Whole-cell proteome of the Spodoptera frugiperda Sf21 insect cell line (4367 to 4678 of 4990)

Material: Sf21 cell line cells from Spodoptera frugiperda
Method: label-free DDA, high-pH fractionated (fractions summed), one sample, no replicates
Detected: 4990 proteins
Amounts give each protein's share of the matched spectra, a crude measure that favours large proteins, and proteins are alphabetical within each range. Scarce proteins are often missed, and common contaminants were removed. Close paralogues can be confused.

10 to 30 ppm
LOC118261864 (Poly [ADP-ribose] polymerase) [A0A9R0CTG7]
LOC118261881 (Kelch-like protein diablo) [A0A9R0E2V5]
LOC118261946 (phosphatidylinositol-3,4-bisphosphate 4-phosphatase) [A0A9R0F2X7]
LOC118261957 (E3 ubiquitin-protein ligase NRDP1) [A0A2H1VCY0]
LOC118262075 (non-specific serine/threonine protein kinase) [A0A9R0CTP8]
LOC118262076 (E3 ubiquitin-protein ligase Hakai) [A0A2H1VCN1]
LOC118262121 (SFRICE_009160) [A0A2H1W3X8]
LOC118262164 (Methylcytosine dioxygenase TET) [A0A9R0E199]
LOC118262259 (rhomboid protease) [A0A9R0EFB3]
LOC118262388 (glucuronosyl-galactosyl-proteoglycan 4-alpha-N-acetylglucosaminyltransferase) [A0A9R0DVU4]
LOC118262397 (Protein sickie isoform X1) [A0A9R0DU18]
LOC118262407 (tRNA-uridine aminocarboxypropyltransferase 1) [A0A2H1WVS0]
LOC118262412 (Nuclear cap-binding protein subunit 2) [A0A2H1WMG3]
LOC118262488 (Defective in cullin neddylation protein) [A0A2H1VEN6]
LOC118262618 (Uncharacterized protein LOC118262618) [A0A9R0CUS7]
LOC118262897 (Pre-rRNA-processing protein TSR2 homolog) [A0A2H1VC60]
LOC118262927 (Mitochondrial inner membrane protein Mpv17) [A0A2H1WP30]
LOC118262933 (Uncharacterized protein LOC118262933) [A0A9R0CVC9]
LOC118263144 (Phytanoyl-CoA dioxygenase domain-containing protein 1 homolog) [A0A9R0EFM1]
LOC118263326 (Protein ILRUN) [A0A2H1V460]
LOC118263332 (Histone deacetylase complex subunit SAP30 homolog) [A0A2H1VA39]
LOC118263355 (Vesicle-associated membrane protein 7) [A0A2H1VBH0]
LOC118263434 (ubiquitinyl hydrolase 1) [A0A9R0EFV8]
LOC118263676 (Uncharacterized protein LOC118263676 isoform X1) [A0A9R0CWN1]
LOC118263786 (dolichyl-phosphate-mannose--protein mannosyltransferase) [A0A9R0E8J4]
LOC118263898 (E3 ubiquitin-protein ligase TM129 isoform X1) [A0A9R0EAB4]
LOC118263934 (Uncharacterized protein LOC118263934) [A0A9R0CX48]
LOC118263997 (Nucleolar protein 12) [A0A9R0EGM9]
LOC118263999 (Defective in cullin neddylation protein) [A0A2H1VFX5]
LOC118264093 (Axin isoform X1) [A0A9R0E931]
LOC118264140 (RING finger protein unkempt isoform X1) [A0A9R0CXD1]
LOC118264170 (UDP-N-acetylglucosamine transferase subunit ALG14) [A0A9R0CXA4]
LOC118264210 (Deoxynucleoside kinase-like) [A0A2H1VC47]
LOC118264570 (Corepressor interacting with RBPJ 1) [A0A9R0CXX8]
LOC118264630 (U6 snRNA-associated Sm-like protein LSm5) [A0A2H1VCZ6]
LOC118264689 (Protein winged eye isoform X1) [A0A9R0EGT2]
LOC118264720 (Specificity protein transcription factor 3 isoform X1) [A0A9R0CY36]
LOC118265104 (Leucine-rich repeat-containing protein 40) [A0A9R0CYL0]
LOC118265118 (Transmembrane protein 50A) [A0A9R0CYG1]
LOC118265120 (ATP-binding cassette sub-family G member 1) [A0A9R0CYH0]
LOC118265330 (Protein SERAC1) [A0A9R0CYP8]
LOC118265334 (SFRICE_004875) [A0A2H1VNC2]
LOC118265426 (Uncharacterized protein LOC118265426) [A0A9R0EH87]
LOC118265468 (Polyhomeotic-proximal chromatin protein isoform X1) [A0A9R0CZ59]
LOC118265476 (Palmitoyltransferase) [A0A2H1V6A9]
LOC118265705 (RNA polymerase II subunit A C-terminal domain phosphatase) [A0A2H1VB77]
LOC118265713 (Coiled-coil domain-containing protein 50) [A0A9R0ETV7]
LOC118265764 (Acyl-CoA-binding domain-containing protein 6) [A0A9R0CZA3]
LOC118265780 (Antichymotrypsin-1 isoform X1) [A0A9R0CZF1]
LOC118265914 (SAP30-binding protein) [A0A2H1W3S1]
LOC118265916 (Membralin isoform X1) [A0A9R0DP02]
LOC118265950 (Ubiquitin-conjugating enzyme E2 R2) [A0A9R0EHL8]
LOC118266011 (Ceramide transfer protein isoform X1) [A0A9R0DQ01]
LOC118266152 (GPI ethanolamine phosphate transferase 3 isoform X1) [A0A9R0EHN4]
LOC118266262 (Protein AF-10 isoform X1) [A0A9R0E8I5]
LOC118266479 (Ribosome-binding factor A, mitochondrial) [A0A9R0DPE7]
LOC118266600 (adenylate cyclase) [A0A9R0F3I5]
LOC118266660 (tRNA pseudouridine synthase) [A0A9R0D0H9]
LOC118266729 (Partitioning defective 3 homolog isoform X1) [A0A9R0D0V9]
LOC118266734 (Bax inhibitor 1) [A0A9R0D0P9]
LOC118266763 (unspecific monooxygenase) [A0A9R0D0K5]
LOC118266819 (Uncharacterized protein LOC118266819) [A0A9R0D0V6]
LOC118266867 (Neuferricin homolog) [A0A9R0E413]
LOC118266921 (E3 ubiquitin-protein ligase) [A0A2H1VVT7]
LOC118267014 (Large ribosomal subunit protein bL21m) [A0A2H1WP56]
LOC118267019 (Peroxisomal membrane protein 2) [A0A2H1VF38]
LOC118267055 (COP9 signalosome complex subunit 5) [A0A2H1WVA7]
LOC118267211 (E2 ubiquitin-conjugating enzyme) [A0A2H1WWN5]
LOC118267270 (Pleckstrin homology domain-containing family A member 3) [A0A2H1VKF6]
LOC118267420 (Uncharacterized protein LOC118267420 isoform X1) [A0A9R0D1Z8]
LOC118267425 (1-phosphatidylinositol 4,5-bisphosphate phosphodiesterase) [A0A9R0EUD1]
LOC118267511 (Nuclear nucleic acid-binding protein C1D) [A0A2H1VZ27]
LOC118267641 (Uncharacterized protein LOC118267641) [A0A9R0DMC7]
LOC118267669 (Upstream stimulatory factor 2 isoform X1) [A0A9R0D2P8]
LOC118267994 (Hormone-sensitive lipase) [A0A9R0D2S0]
LOC118267997 (WD repeat-containing protein 79) [A0A9R0D2T4]
LOC118268115 (V-type proton ATPase subunit a) [A0A9R0EJ43]
LOC118268208 (DnaJ homolog subfamily C member 8) [A0A9R0EJX4]
LOC118268209 (Ubiquinol-cytochrome-c reductase complex assembly factor 1) [A0A9R0D373]
LOC118268228 (receptor protein-tyrosine kinase) [A0A9R0D392]
LOC118268325 (Uncharacterized protein LOC118268325) [A0A9R0D3E7]
LOC118268465 (RNA-binding motif protein, X-linked 2) [A0A2H1VU74]
LOC118268544 (RNA helicase) [A0A9R0F6Q9]
LOC118268693 (DNA excision repair protein ERCC-1) [A0A9R0EK27]
LOC118268727 (Protein FAM117B isoform X1) [A0A9R0EY16]
LOC118268752 (Exportin-6) [A0A9R0DYI6]
LOC118268799 (Histone RNA hairpin-binding protein) [A0A2H1VLA4]
LOC118268801 (Late endosomal/lysosomal adaptor and MAPK and MTOR activator 4) [A0A9R0D432]
LOC118268869 (Transcription elongation factor SPT4) [A0A2H1WP91]
LOC118268873 (G protein-coupled receptor kinase) [A0A9R0E5N4]
LOC118268902 (Uncharacterized protein LOC118268902) [A0A9R0D4F6]
LOC118268958 (SFRICE_010563) [A0A2H1WKR3]
LOC118269057 (Protein halfway isoform X1) [A0A9R0D4G5]
LOC118269063 (SPRY domain-containing SOCS box protein 3 isoform X1) [A0A9R0EJU2]
LOC118269226 (Zinc finger HIT domain-containing protein 3) [A0A9R0D4Y8]
LOC118269460 (Uncharacterized protein LOC118269460 isoform X1) [A0A9R0DWK4]
LOC118269544 (Microtubule-associated protein tau isoform X1) [A0A9R0D547]
LOC118269574 (Protein lap4 isoform X1) [A0A9R0ED79]
LOC118269575 (Hemolin) [A0A9R0D569]
LOC118269610 (SFRICE_007367) [A0A2H1WPI0]
LOC118269620 (E3 ubiquitin-protein ligase RNF181) [A0A2H1V3R5]
LOC118269668 (Tyrosine-protein kinase) [A0A9R0EKU4]
LOC118269839 (DNA ligase) [A0A9R0D5R5]
LOC118270050 (Autophagy-related protein 16 isoform X1) [A0A9R0EKV7]
LOC118270394 (NADPH-dependent diflavin oxidoreductase 1) [A0A9R0D6D2]
LOC118270616 (2-aminoethanethiol dioxygenase) [A0A9R0D6X0]
LOC118270646 (Zinc finger protein 595 isoform X1) [A0A9R0DVL1]
LOC118270796 (Uncharacterized protein LOC118270796) [A0A9R0D6V2]
LOC118270850 (ubiquitinyl hydrolase 1) [A0A9R0DVD1]
LOC118270887 (Neurobeachin isoform X1) [A0A9R0DQU4]
LOC118271094 (Speckle-type POZ protein-like) [A0A9R0D7D1]
LOC118271141 (Fucosyltransferase) [A0A9R0D786]
LOC118271342 (Xylosyl- and glucuronyltransferase LARGE2s) [A0A9R0DR22]
LOC118271470 (SFRICE_010310) [A0A2H1VIS2]
LOC118271585 (Solute carrier family 25 member 36 isoform X1) [A0A9R0D7N4]
LOC118271780 (SFRICE_004777) [A0A2H1VDA0]
LOC118271862 (Uncharacterized protein LOC118271862 isoform X1) [A0A9R0D828]
LOC118271876 (Uncharacterized protein LOC118271876) [A0A9R0D841]
LOC118272029 (SET domain-containing protein SmydA-8) [A0A9R0D8C8]
LOC118272075 (Macoilin) [A0A9R0EM52]
LOC118272092 (Uncharacterized protein LOC118272092) [A0A9R0EMP6]
LOC118272267 (Rap1 GTPase-activating protein 1 isoform X1) [A0A9R0DM00]
LOC118272381 (Phospholipid scramblase) [A0A2H1W112]
LOC118272385 (Protein-L-histidine N-pros-methyltransferase) [A0A9R0ETR3]
LOC118272390 (Dehydrogenase/reductase SDR family member on chromosome X) [A0A2H1V5W5]
LOC118272403 (cyclin-dependent kinase) [A0A9R0EU59]
LOC118272407 (Zinc transporter ZIP11) [A0A9R0D8V6]
LOC118272416 (Facilitated trehalose transporter Tret1 isoform X1) [A0A9R0D8W4]
LOC118272424 (Cell division cycle protein 27 homolog) [A0A2H1V9T5]
LOC118272553 (E3 ubiquitin-protein ligase MSL2) [A0A9R0D942]
LOC118272690 (Unconventional myosin-IXb isoform X1) [A0A9R0D9D4]
LOC118272806 (WW domain-binding protein 11) [A0A9R0EE27]
LOC118272909 (Tektin) [A0A9R0F6G1]
LOC118273008 (arfGAP with SH3 domain, ANK repeat and PH domain-containing protein) [A0A9R0DYD4]
LOC118273039 (SUN domain-containing ossification factor isoform X1) [A0A9R0D9U1]
LOC118273048 (SFRICE_004594) [A0A2H1WNV0]
LOC118273107 (Protein slowmo) [A0A2H1WN75]
LOC118273230 (Alpha N-terminal protein methyltransferase 1) [A0A2H1WR58]
LOC118273481 (DNA-directed RNA polymerases I, II, and III subunit RPABC4) [A0A9R0DAM9]
LOC118273681 (SFRICE_008282) [A0A2H1WYQ0]
LOC118273721 (SFRICE_002179) [A0A2H1W0S6]
LOC118273748 (Metallophosphoesterase 1 isoform X2) [A0A9R0EW02]
LOC118273804 (Vacuolar protein sorting-associated protein 33B) [A0A9R0DBB9]
LOC118273899 (Protein fem-1 homolog CG6966 isoform X1) [A0A2H1WC81]
LOC118273956 (SFRICE_019123) [A0A2H1WQ65]
LOC118273961 (Bumetanide-sensitive sodium-(Potassium)-chloride cotransporter isoform X1) [A0A9R0DBP2]
LOC118273975 (Ubiquilin-4) [A0A9R0DBW1]
LOC118273977 (Leucine-rich repeat protein 1) [A0A9R0DBJ6]
LOC118273984 (Beta-ureidopropionase) [A0A9R0DC17]
LOC118274146 (Sorting nexin-27 isoform X1) [A0A9R0DBY5]
LOC118274308 (Mediator of RNA polymerase II transcription subunit 30) [A0A2H1WWG0]
LOC118274446 (Actin-related protein 2/3 complex subunit 3) [D2Y5V5]
LOC118274700 (Apolipoprotein D) [A0A9R0EP82]
LOC118274876 (rhomboid protease) [A0A9R0EPB3]
LOC118274958 (Microprocessor complex subunit DGCR8) [A0A9R0DU03]
LOC118275062 (Centromere protein J) [A0A9R0DCX4]
LOC118275109 (Selenoprotein O) [A0A9R0DTZ6]
LOC118275269 (Proteasome activator complex subunit 4B isoform X1) [A0A9R0EPP5]
LOC118275330 (Polyglutamine-binding protein 1) [A0A2H1WRA7]
LOC118275362 (Spastin) [A0A9R0DDE3]
LOC118275393 (Protein farnesyltransferase subunit beta) [A0A9R0DDG4]
LOC118275692 (Serine/threonine protein phosphatase 2A regulatory subunit) [A0A9R0EUB7]
LOC118275929 (B-related factor 1) [A0A9R0DQN8]
LOC118276045 (Transmembrane protein 39A) [A0A9R0EE42]
LOC118276082 (BRISC complex subunit FAM175B) [A0A9R0DEZ1]
LOC118276128 (Ubiquitin domain-containing protein 2) [A0A9R0DEI5]
LOC118276135 (Nuclear receptor-binding factor 2 isoform X1) [A0A9R0ER12]
LOC118276179 (acetyl-CoA C-acetyltransferase) [A0A9R0EDE6]
LOC118276191 (TM2 domain-containing protein CG11103) [A0A9R0DEM1]
LOC118276206 (SFRICE_001661) [A0A2H1VHI5]
LOC118276207 (8-oxo-dGDP phosphatase NUDT18) [A0A9R0DEI9]
LOC118276252 (SFRICE_001658) [A0A2H1VHI0]
LOC118276296 (Uncharacterized protein LOC118276296 isoform X1) [A0A9R0EPT0]
LOC118276329 (Tyrosine-protein kinase receptor) [A0A9R0ECC8]
LOC118276356 (AarF domain-containing kinase 1) [A0A9R0EQD9]
LOC118276491 (protein-tyrosine-phosphatase) [A0A9R0DFJ4]
LOC118276496 (Monocarboxylate transporter 3) [A0A9R0DFB5]
LOC118276673 (Ryanodine receptor isoform X1) [A0A9R0DY57]
LOC118276934 (Uncharacterized protein LOC118276934 isoform X1) [A0A9R0DFK9]
LOC118277036 (GPI alpha-1,4-mannosyltransferase I, catalytic subunit) [A0A9R0EQL9]
LOC118277094 (ornithine decarboxylase) [A0A9R0EQY6]
LOC118277117 (MTOR-associated protein MEAK7) [A0A9R0DFS3]
LOC118277124 (Coiled-coil domain-containing protein 102A) [A0A2H1VGD5]
LOC118277279 (Uncharacterized protein LOC118277279) [A0A9R0EQR8]
LOC118277280 (mRNA m(6)A methyltransferase) [A0A9R0DSI7]
LOC118277460 (peptidylprolyl isomerase) [A0A2H1W8K8]
LOC118277525 (Nuclear inhibitor of protein phosphatase 1) [A0A9R0DT22]
LOC118277591 (MRG/MORF4L-binding protein isoform X1) [A0A2H1W8K2]
LOC118277996 (Protein scarlet) [A0A9R0DXT1]
LOC118278045 (E3 ubiquitin-protein ligase arkadia-A isoform X1) [A0A9R0EYU9]
LOC118278067 (Kinesin-like protein Klp61F) [A0A9R0DH34]
LOC118278115 (SFRICE_005248) [A0A2H1WAE3]
LOC118278289 (Regulator of gene activity isoform X1) [A0A9R0DHE3]
LOC118278447 (DENN domain-containing protein 1A isoform X1) [A0A9R0DHM7]
LOC118278591 (Aldo-keto reductase family 1 member B1) [A0A9R0F5D5]
LOC118279004 (Vesicle transport protein GOT1B) [A0A9R0E5H5]
LOC118279147 (Alpha-galactosidase) [A0A9R0DIH5]
LOC118279160 (Cytadherence high molecular weight protein 2 isoform X1) [A0A9R0DVZ9]
LOC118279261 (Uncharacterized protein LOC118279261) [A0A9R0ES13]
LOC118279351 (Epoxide hydrolase) [A0A9R0DI75]
LOC118279646 (Steroidogenic acute regulatory protein-like isoform X1) [A0A9R0E3J6]
LOC118280110 (G patch domain-containing protein 4) [A0A9R0ESJ6]
LOC118280205 (Uncharacterized protein LOC118280205) [A0A9R0DJ95]
LOC118280278 (Juvenile hormone esterase isoform X1) [A0A9R0ESG7]
LOC118280354 (Vacuolar protein sorting-associated protein 37A) [A0A9R0ETH0]
LOC118280367 (WASH complex subunit 2A) [A0A9R0E3N1]
LOC118280375 (Protein SGT1 homolog) [A0A9R0DIZ0]
LOC118280703 (Cation-transporting ATPase) [A0A9R0DY98]
LOC118280708 (Heat shock protein 68-like) [A0A9R0DXR9]
LOC118281042 (Partner of xrn-2 protein 1-like) [A0A2H1VNE1]
LOC118281072 (Charged multivesicular body protein 1b isoform X1) [A0A9R0DJT6]
LOC118281314 (Osteopetrosis-associated transmembrane protein 1) [A0A9R0ET00]
LOC118281616 (Cation-transporting ATPase) [A0A9R0ET34]
LOC118281700 (Uncharacterized protein LOC118281700 isoform X1) [A0A9R0E1A2]
LOC118281733 (General transcription and DNA repair factor IIH helicase/translocase subunit XPB) [A0A9R0ESV5]
LOC118281804 (Proline-rich protein PRCC) [A0A9R0DKA4]
LOC118281877 (N-terminal methionine N(alpha)-acetyltransferase NatC) [A0A9R0EUF7]
LOC118281910 (non-specific serine/threonine protein kinase) [A0A9R0DKD3]
LOC118281931 (SFRICE_030070) [A0A2H1W4X7]
LOC118281938 (KAT8 regulatory NSL complex subunit 1 isoform X1) [A0A9R0EDY5]
LOC118282056 (Ets DNA-binding protein pokkuri) [A0A2H1VVT5]
LOC118282113 (Calcium/calmodulin-dependent protein kinase type 1) [A0A9R0DKQ8]
LOC118282223 (Sialin) [A0A9R0DLB6]
LOC126910601 (Ribonuclease P protein subunit p40-like) [A0A9R0F5Z6]
LOC126910726 (NADH dehydrogenase [ubiquinone] flavoprotein 3, mitochondrial) [A0A2H1WFX6]
LOC126910847 (Splicing factor Cactin) [A0A9R0DNZ9]
LOC126910963 (Phosphatidylglycerophosphatase and protein-tyrosine phosphatase 1) [A0A9R0EVY9]
LOC126911480 (Negative elongation factor D) [A0A9R0DW36]
LOC126911708 (UDP-glucuronosyltransferase) [A0A9R0DZB8]
LOC126912943 (UDP-N-acetylglucosamine transferase subunit ALG13) [A0A2H1WXA9]
SFRICE013251.2 (Heat shock protein) [A0A2H1W1Y8]
SFRICE_000342 (SFRICE_000342) [A0A2H1WMV3]
SFRICE_000551 (Probable glycerol kinase) [A0A2H1VIN6]
SFRICE_000632 (Mitochondrial import inner membrane translocase subunit) [A0A2H1WI87]
SFRICE_000815 (SFRICE_000815) [A0A2H1WKT5]
SFRICE_000869 (U6 snRNA phosphodiesterase) [A0A2H1VP25]
SFRICE_001437 (Gamma-tubulin complex component) [A0A2H1V5U6]
SFRICE_002031 (DNA helicase MCM8) [A0A2H1VYS5]
SFRICE_002276 (SFRICE_002276) [A0A2H1VXH6]
SFRICE_002314 (Histone-lysine N-methyltransferase trithorax) [A0A2H1WF18]
SFRICE_002502 (SFRICE_002502) [A0A2H1W013]
SFRICE_002718 (SFRICE_002718) [A0A2H1VYJ2]
SFRICE_002913 (SFRICE_002913) [A0A2H1VD26]
SFRICE_004397 (Cell cycle checkpoint control protein RAD9A) [A0A2H1VEA8]
SFRICE_004800 (SFRICE_004800) [A0A2H1V3X9]
SFRICE_004891 (SFRICE_004891) [A0A2H1VB51]
SFRICE_004964 (SFRICE_004964) [A0A2H1V1S6]
SFRICE_005088 (SFRICE_005088) [A0A2H1VCW0]
SFRICE_005123 (Protein YIF1) [A0A2H1W5X4]
SFRICE_005240 (SFRICE_005240) [A0A2H1VAJ6]
SFRICE_005268 (SFRICE_005268) [A0A2H1VP04]
SFRICE_005728 (SFRICE_005728) [A0A2H1WLW2]
SFRICE_005854 (SFRICE_005854) [A0A2H1VIY2]
SFRICE_006600 (SFRICE_006600) [A0A2H1VBX8]
SFRICE_006938 (Small ribosomal subunit protein mS26) [A0A2H1W7C9]
SFRICE_007063 (SFRICE_007063) [A0A2H1WVI2]
SFRICE_007110 (SFRICE_007110) [A0A2H1W8U3]
SFRICE_007445 (SFRICE_007445) [A0A2H1WWQ0]
SFRICE_007716 (SFRICE_007716) [A0A2H1VG12]
SFRICE_008001 (SFRICE_008001) [A0A2H1WHQ3]
SFRICE_008192 (SFRICE_008192) [A0A2H1WSV0]
SFRICE_008417 (GDP-D-glucose phosphorylase 1) [A0A2H1VC57]
SFRICE_008916 (SFRICE_008916) [A0A2H1VCI6]
SFRICE_009077 (SFRICE_009077) [A0A2H1WIY8]
SFRICE_009399 (N(6)-L-threonylcarbamoyladenine synthase) [A0A2H1X347]
SFRICE_009683 (tRNA-splicing endonuclease subunit Sen34) [A0A2H1WEF9]
SFRICE_010295 (SFRICE_010295) [A0A2H1VZ46]
SFRICE_010756 (Decapping nuclease) [A0A2H1WAP8]
SFRICE_010962 (SFRICE_010962) [A0A2H1WBK0]
SFRICE_011269 (Cytochrome b5) [A0A2H1WG38]
SFRICE_011658 (Large ribosomal subunit protein uL18m) [A0A2H1VF80]
SFRICE_011861 (SFRICE_011861) [A0A2H1V806]
SFRICE_011922 (SFRICE_011922) [A0A2H1X1L0]
SFRICE_012029 (HEAT repeat-containing protein 1) [A0A2H1VDL7]
SFRICE_012481 (ATP-dependent RNA helicase) [A0A2H1WR82]
SFRICE_012830 (2-oxoisovalerate dehydrogenase subunit beta, mitochondrial) [A0A2H1VC69]
SFRICE_013196 (SFRICE_013196) [A0A2H1WBL1]
SFRICE_013292 (CDK5RAP1-like protein) [A0A2H1VFF5]
SFRICE_013403 (SFRICE_013403) [A0A2H1WEC8]
SFRICE_014082 (SFRICE_014082) [A0A2H1WPU5]
SFRICE_014234 (SFRICE_014234) [A0A2H1WFG1]
SFRICE_014498 (SFRICE_014498) [A0A2H1WPQ7]
SFRICE_015047 (RecQ-mediated genome instability protein 1) [A0A2H1WC42]
SFRICE_015078 (SFRICE_015078) [A0A2H1WWR1]
SFRICE_015137 (SFRICE_015137) [A0A2H1V9H9]
SFRICE_015211 (SFRICE_015211) [A0A2H1W4Z3]
SFRICE_015460 (Tetraspanin) [A0A2H1WW71]
SFRICE_015688 (SFRICE_015688) [A0A2H1WY32]
SFRICE_017027 (Regulator of microtubule dynamics protein 1) [A0A2H1W0V9]
SFRICE_017221 (SFRICE_017221) [A0A2H1VJI7]
SFRICE_018128 (SFRICE_018128) [A0A2H1V8M9]
SFRICE_018376 (SFRICE_018376) [A0A2H1WPB2]
SFRICE_018779 (SFRICE_018779) [A0A2H1W5X5]
SFRICE_018781 (SFRICE_018781) [A0A2H1V9W9]
SFRICE_020082 (SFRICE_020082) [A0A2H1WT60]
SFRICE_020704 (SFRICE_020704) [A0A2H1WU04]
SFRICE_020854 (SFRICE_020854) [A0A2H1WHX8]
SFRICE_021780 (SFRICE_021780) [A0A2H1WJY3]
SFRICE_022461 (SFRICE_022461) [A0A2H1VD59]
SFRICE_022849 (SFRICE_022849) [A0A2H1WEJ4]
SFRICE_023337 (SFRICE_023337) [A0A2H1WRE9]
SFRICE_023938 (SFRICE_023938) [A0A2H1WZF1]
SFRICE_026055 (SFRICE_026055) [A0A2H1WIB9]
SFRICE_030169 (SFRICE_030169) [A0A2H1V3E8]
SFRICE_032086 (Peptidyl-prolyl cis-trans isomerase) [A0A2H1WCG3]
SFRICE_034674 (SFRICE_034674) [A0A2H1VYP3]
SFRICE_035063 (SFRICE_035063) [A0A2H1W934]
SFRICE_035580 (SFRICE_035580) [A0A2H1X2D2]
SFRICE_035726 (SFRICE_035726) [A0A2H1WYY3]
SFRICE_035898 (SFRICE_035898) [A0A2H1WVC3]
SFRICE_038992 (Moesin/ezrin/radixin homolog 1) [A0A2H1X3H5]
SFRICE_041308 (SFRICE_041308) [A0A2H1W4Y7]